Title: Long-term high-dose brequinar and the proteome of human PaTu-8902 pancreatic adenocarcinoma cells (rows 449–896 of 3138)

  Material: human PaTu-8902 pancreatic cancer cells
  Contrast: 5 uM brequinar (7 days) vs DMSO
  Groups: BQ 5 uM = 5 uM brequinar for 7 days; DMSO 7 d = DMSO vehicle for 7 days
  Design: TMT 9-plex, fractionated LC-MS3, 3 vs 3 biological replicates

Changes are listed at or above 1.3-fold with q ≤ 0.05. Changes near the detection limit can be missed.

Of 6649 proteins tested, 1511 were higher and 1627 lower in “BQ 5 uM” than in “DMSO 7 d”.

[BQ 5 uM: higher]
SERPINE2: 2.2-fold, 3/3 agree; ATE1: 2.2-fold, 3/3 agree; PTPN9: 2.2-fold, 3/3 agree; OXCT1: 2.2-fold, 3/3 agree; PCIF1: 2.2-fold, 3/3 agree; CD47: 2.2-fold, 3/3 agree; UBA3: 2.2-fold, 3/3 agree; TIMM10B: 2.2-fold, 3/3 agree; DRAP1: 2.2-fold, 3/3 agree; TBPL1: 2.2-fold, 3/3 agree; METTL14: 2.2-fold, 3/3 agree; FDXR: 2.2-fold, 3/3 agree; RHOD: 2.2-fold, 3/3 agree; ALPP: 2.2-fold, 3/3 agree; KDSR: 2.2-fold, 3/3 agree; KIAA1217: 2.2-fold, 3/3 agree; ADAT1: 2.2-fold, 3/3 agree; PAXX: 2.2-fold, 3/3 agree; HERC4: 2.2-fold, 3/3 agree; SMTN: 2.2-fold, 3/3 agree; LCK: 2.2-fold, 3/3 agree; GINS3: 2.2-fold, 3/3 agree; RPA2: 2.2-fold, 3/3 agree.
PARS2: 2.2-fold, 3/3 agree; AKAP13: 2.2-fold, 3/3 agree; DNAJC17: 2.2-fold, 3/3 agree; SORBS1: 2.1-fold, 3/3 agree; TOP2A: 2.1-fold, 3/3 agree; IAH1: 2.1-fold, 3/3 agree; AUP1: 2.1-fold, 3/3 agree; CMPK2: 2.1-fold, 3/3 agree; FKBP5: 2.1-fold, 3/3 agree; ALDH6A1: 2.1-fold, 3/3 agree; LSR: 2.1-fold, 3/3 agree; SLC27A2: 2.1-fold, 3/3 agree; SCCPDH: 2.1-fold, 3/3 agree; GFER: 2.1-fold, 3/3 agree; RPS6KA5: 2.1-fold, 3/3 agree; TKT: 2.1-fold, 3/3 agree; EHHADH: 2.1-fold, 3/3 agree; DCP2: 2.1-fold, 3/3 agree; DDX59: 2.1-fold, 3/3 agree; TXNRD1: 2.1-fold, 3/3 agree; PAPSS1: 2.1-fold, 3/3 agree; PRPF39: 2.1-fold, 3/3 agree; TNFAIP2: 2.1-fold, 3/3 agree.
PCYT1A: 2.1-fold, 3/3 agree; ALG2: 2.1-fold, 3/3 agree; PTS: 2.1-fold, 3/3 agree; AHNAK2: 2.1-fold, 3/3 agree; CNST: 2.1-fold, 3/3 agree; TOMM6: 2.1-fold, 3/3 agree; AKAP8L: 2.1-fold, 3/3 agree; DR1: 2.1-fold, 3/3 agree; ACAA2: 2.1-fold, 3/3 agree; POR: 2.1-fold, 3/3 agree; TMEM87A: 2.1-fold, 3/3 agree; WDR26: 2.1-fold, 3/3 agree; EPB41L5: 2.1-fold, 3/3 agree; SLC39A8: 2.1-fold, 3/3 agree; MDH2: 2.1-fold, 3/3 agree; RAP2B: 2.1-fold, 3/3 agree; TMEM230: 2.1-fold, 3/3 agree; PIMREG: 2.1-fold, 3/3 agree; PRKRA: 2.1-fold, 3/3 agree; SLC9A7: 2.1-fold, 3/3 agree; THUMPD1: 2.1-fold, 3/3 agree; DFFB: 2.1-fold, 3/3 agree; ENAH: 2.1-fold, 3/3 agree.
CNNM4: 2.1-fold, 3/3 agree; ASAH1: 2.1-fold, 3/3 agree; UBLCP1: 2.1-fold, 3/3 agree; ARID3A: 2.1-fold, 3/3 agree; BSDC1: 2.1-fold, 3/3 agree; PGM2: 2-fold, 3/3 agree; CDKN2AIP: 2-fold, 3/3 agree; PSMD5: 2-fold, 3/3 agree; EPHX1: 2-fold, 3/3 agree; RMC1: 2-fold, 3/3 agree; PURB: 2-fold, 3/3 agree; FAM98B: 2-fold, 3/3 agree; TMEM245: 2-fold, 3/3 agree; SYNE1: 2-fold, 3/3 agree; EPDR1: 2-fold, 3/3 agree; SNX16: 2-fold, 3/3 agree; AGMAT: 2-fold, 3/3 agree; TNFAIP3: 2-fold, 3/3 agree; XPA: 2-fold, 3/3 agree; BNIP3L: 2-fold, 3/3 agree; ANXA2: 2-fold, 3/3 agree; WFS1: 2-fold, 3/3 agree; MX1: 2-fold, 3/3 agree.
JUNB: 2-fold, 3/3 agree; MAFF: 2-fold, 3/3 agree; CBR3: 2-fold, 3/3 agree; ALDH1A1: 2-fold, 3/3 agree; CYSTM1: 2-fold, 3/3 agree; FKBP2: 2-fold, 3/3 agree; FAHD1: 2-fold, 3/3 agree; TMEM179B: 2-fold, 3/3 agree; HLA-A: 2-fold, 3/3 agree; TEX2: 2-fold, 3/3 agree; SOX30: 2-fold, 3/3 agree; PGM2L1: 2-fold, 3/3 agree; LACTB: 2-fold, 3/3 agree; COBL: 2-fold, 3/3 agree; KRT18: 2-fold, 3/3 agree; NLRX1: 2-fold, 3/3 agree; DDHD1: 2-fold, 3/3 agree; MTA3: 2-fold, 3/3 agree; ACOT9: 2-fold, 3/3 agree; YPEL5: 2-fold, 3/3 agree; PLSCR1: 2-fold, 3/3 agree; TFAP2A: 2-fold, 3/3 agree; CLCN2: 2-fold, 3/3 agree.
PIAS2: 2-fold, 3/3 agree; SOD2: 2-fold, 3/3 agree; HMOX2: 2-fold, 3/3 agree; FBRSL1: 2-fold, 3/3 agree; UHRF2: 2-fold, 3/3 agree; HK1: 2-fold, 3/3 agree; GBP3: 2-fold, 3/3 agree; DNAJC1: 2-fold, 3/3 agree; DYNLL2: 2-fold, 3/3 agree; RNASEH2C: 1.9-fold, 3/3 agree; GINS4: 1.9-fold, 3/3 agree; SIMC1: 1.9-fold, 3/3 agree; RETREG2: 1.9-fold, 3/3 agree; AK1: 1.9-fold, 3/3 agree; RPA3: 1.9-fold, 3/3 agree; NME3: 1.9-fold, 3/3 agree; PRDM11: 1.9-fold, 3/3 agree; AK4: 1.9-fold, 3/3 agree; ACSL1: 1.9-fold, 3/3 agree; FAM241A: 1.9-fold, 3/3 agree; NADK2: 1.9-fold, 3/3 agree; MORC3: 1.9-fold, 3/3 agree; CDCA3: 1.9-fold, 3/3 agree.
TPM1: 1.9-fold, 3/3 agree; APIP: 1.9-fold, 3/3 agree; CCDC134: 1.9-fold, 3/3 agree; SGPL1: 1.9-fold, 3/3 agree; UBE2E3: 1.9-fold, 3/3 agree; SLC20A2: 1.9-fold, 3/3 agree; EXD2: 1.9-fold, 3/3 agree; S100A10: 1.9-fold, 3/3 agree; PPM1G: 1.9-fold, 3/3 agree; THAP4: 1.9-fold, 3/3 agree; HDHD3: 1.9-fold, 3/3 agree; MCRIP1: 1.9-fold, 3/3 agree; ANP32A: 1.9-fold, 3/3 agree; MOSPD2: 1.9-fold, 3/3 agree; MECP2: 1.9-fold, 3/3 agree; RNF113A: 1.9-fold, 3/3 agree; PALM2AKAP2: 1.9-fold, 3/3 agree; DCUN1D4: 1.9-fold, 3/3 agree; PDXP: 1.9-fold, 3/3 agree; VKORC1: 1.9-fold, 3/3 agree; LMF2: 1.9-fold, 3/3 agree; ULBP2: 1.9-fold, 3/3 agree; CCNA2: 1.9-fold, 3/3 agree.
CCDC82: 1.9-fold, 3/3 agree; INPP5K: 1.9-fold, 3/3 agree; EIF4ENIF1: 1.9-fold, 3/3 agree; DONSON: 1.9-fold, 3/3 agree; H1-0: 1.9-fold, 3/3 agree; NHEJ1: 1.9-fold, 3/3 agree; GTF2E1: 1.9-fold, 3/3 agree; INCENP: 1.9-fold, 3/3 agree; TROAP: 1.9-fold, 3/3 agree; GID8: 1.9-fold, 3/3 agree; RBM12: 1.9-fold, 3/3 agree; HADHA: 1.9-fold, 3/3 agree; KRT8: 1.9-fold, 3/3 agree; ARL2BP: 1.9-fold, 3/3 agree; TMUB2: 1.9-fold, 3/3 agree; RANBP9: 1.9-fold, 3/3 agree; TMEM208: 1.9-fold, 3/3 agree; FYCO1: 1.9-fold, 3/3 agree; SPIRE1: 1.9-fold, 3/3 agree; GTF2B: 1.9-fold, 3/3 agree; NCOA7: 1.9-fold, 3/3 agree; HDGF: 1.9-fold, 3/3 agree; TAPT1: 1.9-fold, 3/3 agree.
HEXB: 1.9-fold, 3/3 agree; ITGB8: 1.9-fold, 3/3 agree; GINS2: 1.9-fold, 3/3 agree; AKR1C3: 1.9-fold, 3/3 agree; S100A13: 1.9-fold, 3/3 agree; ATP6V1F: 1.9-fold, 3/3 agree; GSR: 1.9-fold, 3/3 agree; PIGA: 1.9-fold, 3/3 agree; B2M: 1.9-fold, 3/3 agree; STX3: 1.8-fold, 3/3 agree; PLEKHA1: 1.8-fold, 3/3 agree; IFI35: 1.8-fold, 3/3 agree; TRIM4: 1.8-fold, 3/3 agree; PRKAR2A: 1.8-fold, 3/3 agree; ERC1: 1.8-fold, 3/3 agree; VDAC2: 1.8-fold, 3/3 agree; MYO1C: 1.8-fold, 3/3 agree; VMA12: 1.8-fold, 3/3 agree; FBXL18: 1.8-fold, 3/3 agree; ERP44: 1.8-fold, 3/3 agree; ODR4: 1.8-fold, 3/3 agree; TMT1B: 1.8-fold, 3/3 agree; GLUD1: 1.8-fold, 3/3 agree.
FEN1: 1.8-fold, 3/3 agree; LUC7L: 1.8-fold, 3/3 agree; FLOT2: 1.8-fold, 3/3 agree; COX5A: 1.8-fold, 3/3 agree; FOXM1: 1.8-fold, 3/3 agree; OPTN: 1.8-fold, 3/3 agree; C16orf87: 1.8-fold, 3/3 agree; TALDO1: 1.8-fold, 3/3 agree; SLC25A11: 1.8-fold, 3/3 agree; BCAP29: 1.8-fold, 3/3 agree; SERPINB6: 1.8-fold, 3/3 agree; LUZP1: 1.8-fold, 3/3 agree; FLNB: 1.8-fold, 3/3 agree; RETREG3: 1.8-fold, 3/3 agree; SLC25A25: 1.8-fold, 3/3 agree; SLC30A4: 1.8-fold, 3/3 agree; STXBP2: 1.8-fold, 3/3 agree.

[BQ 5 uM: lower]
ABT1: 2.5-fold, 3/3 agree; VRK2: 2.5-fold, 3/3 agree; CCDC86: 2.4-fold, 3/3 agree; RPS10: 2.4-fold, 3/3 agree; RPL35A: 2.4-fold, 3/3 agree; HDLBP: 2.4-fold, 3/3 agree; HBS1L: 2.4-fold, 3/3 agree; RPS9: 2.4-fold, 3/3 agree; DDX10: 2.4-fold, 3/3 agree; MRPL12: 2.4-fold, 3/3 agree; ZFAND5: 2.4-fold, 3/3 agree; TMA7: 2.4-fold, 3/3 agree; ARHGAP39: 2.4-fold, 3/3 agree; MCRIP2: 2.4-fold, 3/3 agree; MPG: 2.4-fold, 3/3 agree.
RPL9: 2.4-fold, 3/3 agree; RPL24: 2.4-fold, 3/3 agree; RPL17: 2.4-fold, 3/3 agree; PRMT3: 2.4-fold, 3/3 agree; RABGGTB: 2.4-fold, 3/3 agree; RNFT2: 2.4-fold, 3/3 agree; RPL10A: 2.4-fold, 3/3 agree; IVNS1ABP: 2.4-fold, 3/3 agree; PDCL: 2.4-fold, 3/3 agree; RPS7: 2.4-fold, 3/3 agree; DNA2: 2.4-fold, 3/3 agree; GNL2: 2.4-fold, 3/3 agree; PROM2: 2.4-fold, 3/3 agree; NOL10: 2.4-fold, 3/3 agree; RPL3: 2.4-fold, 3/3 agree.
JPT2: 2.4-fold, 3/3 agree; RPL23A: 2.4-fold, 3/3 agree; GABARAPL2: 2.4-fold, 3/3 agree; RRP8: 2.4-fold, 3/3 agree; RASA3: 2.4-fold, 3/3 agree; C1RL: 2.3-fold, 3/3 agree; NAT10: 2.3-fold, 3/3 agree; RPS5: 2.3-fold, 3/3 agree; ZNF814: 2.3-fold, 3/3 agree; TUBB: 2.3-fold, 3/3 agree; BCR: 2.3-fold, 3/3 agree; CSDE1: 2.3-fold, 3/3 agree; BRD1: 2.3-fold, 3/3 agree; RPS12: 2.3-fold, 3/3 agree; NLRP2: 2.3-fold, 3/3 agree.
NCAPG: 2.3-fold, 3/3 agree; RPS3A: 2.3-fold, 3/3 agree; RPL8: 2.3-fold, 3/3 agree; TSPAN1: 2.3-fold, 3/3 agree; NAP1L1: 2.3-fold, 3/3 agree; PCLAF: 2.3-fold, 3/3 agree; PRORP: 2.3-fold, 3/3 agree; TNFRSF1A: 2.3-fold, 3/3 agree; METTL13: 2.3-fold, 3/3 agree; ZNF616: 2.3-fold, 3/3 agree; BZW2: 2.3-fold, 3/3 agree; RPL12: 2.3-fold, 3/3 agree; NTHL1: 2.3-fold, 3/3 agree; MYO10: 2.3-fold, 3/3 agree; CCND2: 2.3-fold, 3/3 agree.
PINX1: 2.3-fold, 3/3 agree; DHX37: 2.3-fold, 3/3 agree; ITPK1: 2.3-fold, 3/3 agree; EEF2: 2.3-fold, 3/3 agree; DLG5: 2.2-fold, 3/3 agree; RPS8: 2.2-fold, 3/3 agree; RPL14: 2.2-fold, 3/3 agree; ERAL1: 2.2-fold, 3/3 agree; NRP2: 2.2-fold, 3/3 agree; DEPDC1: 2.2-fold, 3/3 agree; DDX21: 2.2-fold, 3/3 agree; ITM2B: 2.2-fold, 3/3 agree; DEAF1: 2.2-fold, 3/3 agree; FEM1B: 2.2-fold, 3/3 agree; PKN1: 2.2-fold, 3/3 agree.
DIS3L2: 2.2-fold, 3/3 agree; ATXN10: 2.2-fold, 3/3 agree; LDLR: 2.2-fold, 3/3 agree; SLC25A16: 2.2-fold, 3/3 agree; BIN3: 2.2-fold, 3/3 agree; ANKRD11: 2.2-fold, 3/3 agree; KIF15: 2.2-fold, 3/3 agree; C19orf53: 2.2-fold, 3/3 agree; PRELID1: 2.2-fold, 3/3 agree; RPL18: 2.2-fold, 3/3 agree; DNAJC15: 2.2-fold, 3/3 agree; TOB2: 2.2-fold, 3/3 agree; PIK3R2: 2.2-fold, 3/3 agree; DPH6: 2.2-fold, 3/3 agree; RRP1: 2.2-fold, 3/3 agree.
NOA1: 2.2-fold, 3/3 agree; LSS: 2.2-fold, 3/3 agree; C1orf174: 2.2-fold, 3/3 agree; RPS21: 2.2-fold, 3/3 agree; DIMT1: 2.2-fold, 3/3 agree; TBL3: 2.2-fold, 3/3 agree; RPS27: 2.2-fold, 3/3 agree; RPS20: 2.2-fold, 3/3 agree; RPL23: 2.2-fold, 3/3 agree; STXBP4: 2.2-fold, 3/3 agree; PRKACB: 2.2-fold, 3/3 agree; TUBB2A: 2.2-fold, 3/3 agree; SNX17: 2.2-fold, 3/3 agree; RPL13: 2.2-fold, 3/3 agree; RIPOR1: 2.2-fold, 3/3 agree.
FAM111A: 2.2-fold, 3/3 agree; RPL34: 2.2-fold, 3/3 agree; NUDT12: 2.2-fold, 3/3 agree; SPIN4: 2.2-fold, 3/3 agree; RBM34: 2.2-fold, 3/3 agree; LRP11: 2.2-fold, 3/3 agree; BAIAP2: 2.2-fold, 3/3 agree; MMADHC: 2.2-fold, 3/3 agree; HDAC7: 2.2-fold, 3/3 agree; EIF2A: 2.2-fold, 3/3 agree; ITGB4: 2.2-fold, 3/3 agree; ISG20L2: 2.2-fold, 3/3 agree; TUBA1C: 2.2-fold, 3/3 agree; SERBP1: 2.2-fold, 3/3 agree; ZNF276: 2.2-fold, 3/3 agree.
NCAPH: 2.2-fold, 3/3 agree; SLC12A7: 2.2-fold, 3/3 agree; TUBGCP4: 2.2-fold, 3/3 agree; ANKZF1: 2.2-fold, 3/3 agree; RPL21: 2.1-fold, 3/3 agree; AFG2A: 2.1-fold, 3/3 agree; TMEM129: 2.1-fold, 3/3 agree; STEAP2: 2.1-fold, 3/3 agree; AMFR: 2.1-fold, 3/3 agree; PRKD2: 2.1-fold, 3/3 agree; EMG1: 2.1-fold, 3/3 agree; H3C1: 2.1-fold, 3/3 agree; BCAR1: 2.1-fold, 3/3 agree; MADD: 2.1-fold, 3/3 agree; ACVR1: 2.1-fold, 3/3 agree.
PRPF31: 2.1-fold, 3/3 agree; BRPF3: 2.1-fold, 3/3 agree; COX18: 2.1-fold, 3/3 agree; CAPRIN1: 2.1-fold, 3/3 agree; RPL36A: 2.1-fold, 3/3 agree; ARHGAP40: 2.1-fold, 3/3 agree; STEAP3: 2.1-fold, 3/3 agree; GRSF1: 2.1-fold, 3/3 agree; MSLN: 2.1-fold, 3/3 agree; LRP10: 2.1-fold, 3/3 agree; TUBA1B: 2.1-fold, 3/3 agree; ANKMY2: 2.1-fold, 3/3 agree; FOXO1: 2.1-fold, 3/3 agree; RPL26: 2.1-fold, 3/3 agree; FAM193A: 2.1-fold, 3/3 agree.
ARHGAP11A: 2.1-fold, 3/3 agree; ANKRD52: 2.1-fold, 3/3 agree; MAF1: 2.1-fold, 3/3 agree; ARHGAP45: 2.1-fold, 3/3 agree; PELO: 2.1-fold, 3/3 agree; RFX3: 2.1-fold, 3/3 agree; DPYSL5: 2.1-fold, 3/3 agree; DNMBP: 2.1-fold, 3/3 agree; TGFB1: 2.1-fold, 3/3 agree; ADGRA3: 2.1-fold, 3/3 agree; ZNF451: 2.1-fold, 3/3 agree; HNRNPA1: 2.1-fold, 3/3 agree; PHACTR2: 2.1-fold, 3/3 agree; ETF1: 2.1-fold, 3/3 agree; RPL32: 2.1-fold, 3/3 agree.
UBE2C: 2.1-fold, 3/3 agree; KCTD3: 2.1-fold, 3/3 agree; RPL11: 2.1-fold, 3/3 agree; RPSA: 2.1-fold, 3/3 agree; PES1: 2.1-fold, 3/3 agree; MAML2: 2.1-fold, 3/3 agree; RPL10: 2-fold, 3/3 agree; DPYSL2: 2-fold, 3/3 agree; MALT1: 2-fold, 3/3 agree; EPHA1: 2-fold, 3/3 agree; DLG3: 2-fold, 3/3 agree; DPH5: 2-fold, 3/3 agree; RPL5: 2-fold, 3/3 agree; MMRN2: 2-fold, 3/3 agree; PDP2: 2-fold, 3/3 agree.
MTR: 2-fold, 3/3 agree; ARRDC3: 2-fold, 3/3 agree; CEBPZ: 2-fold, 3/3 agree; FARS2: 2-fold, 3/3 agree; TOX4: 2-fold, 3/3 agree; ANK3: 2-fold, 3/3 agree; NAA15: 2-fold, 3/3 agree; JARID2: 2-fold, 3/3 agree; HAUS5: 2-fold, 3/3 agree; DHX33: 2-fold, 3/3 agree; CALCOCO2: 2-fold, 3/3 agree; RNF130: 2-fold, 3/3 agree; TBCD: 2-fold, 3/3 agree; SHANK2: 2-fold, 3/3 agree; H2BC26: 2-fold, 3/3 agree.
RFX2: 2-fold, 3/3 agree; FTSJ3: 2-fold, 3/3 agree; NAA50: 2-fold, 3/3 agree; RPL30: 2-fold, 3/3 agree; DPYSL3: 2-fold, 3/3 agree; YARS1: 2-fold, 3/3 agree; SARS1: 2-fold, 3/3 agree; PAN2: 2-fold, 3/3 agree; B4GAT1: 2-fold, 3/3 agree; IPO4: 2-fold, 3/3 agree; PPP1R10: 2-fold, 3/3 agree; UNK: 2-fold, 3/3 agree; IDE: 2-fold, 3/3 agree; CLUH: 2-fold, 3/3 agree; DDX47: 2-fold, 3/3 agree.
POMP: 2-fold, 3/3 agree; HSPG2: 2-fold, 3/3 agree; CHKA: 2-fold, 3/3 agree; NKRF: 2-fold, 3/3 agree; SGSH: 2-fold, 3/3 agree; PDSS2: 2-fold, 3/3 agree; AMOTL2: 2-fold, 3/3 agree; IL13RA1: 2-fold, 3/3 agree; MYO5C: 2-fold, 3/3 agree; SMG9: 2-fold, 3/3 agree; EFNB1: 2-fold, 3/3 agree; TRAF2: 2-fold, 3/3 agree; PDAP1: 2-fold, 3/3 agree; PTCD2: 2-fold, 3/3 agree.